== Arabidopsis thaliana WRKY4, Probable WRKY transcription factor 4 [Q9XI90] ==

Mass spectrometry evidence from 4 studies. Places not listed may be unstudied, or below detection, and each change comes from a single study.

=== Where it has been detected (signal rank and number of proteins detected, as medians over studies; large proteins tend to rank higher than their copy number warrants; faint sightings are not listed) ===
* whole plant; no. 4900 of 10000 (1 study)
* seed; no. 4800 of 7800 (1 study)

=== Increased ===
* Arabidopsis thaliana plants | nitrogen starvation vs control with nitrogen, in atg5 knockout | quantified only in atg5 N starvation (n=4)
* Arabidopsis thaliana plants | nitrogen starvation vs control with nitrogen, in atg7 knockout | quantified only in atg7 N starvation (n=4)

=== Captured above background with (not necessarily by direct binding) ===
* roots of 3-week-old Arabidopsis thaliana seedlings | 5PCP-InsP5 bead pull-down vs control beads | quantified only in InsP7 analog beads (n=2)
* shoots of 3-week-old Arabidopsis thaliana seedlings | 5PCP-InsP5 bead pull-down vs control beads | quantified only in InsP7 analog beads (n=2)